## Sus scrofa RFTN2 – Raftlin family member 2

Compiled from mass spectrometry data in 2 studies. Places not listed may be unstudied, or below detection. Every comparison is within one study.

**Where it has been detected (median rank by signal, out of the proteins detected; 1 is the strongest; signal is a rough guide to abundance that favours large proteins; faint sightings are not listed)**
caudate nucleus  #2500 of 5100 (1 study)
cerebral cortex  #3000 of 4600 (1 study)
pancreas  #4000 of 6900 (1 study)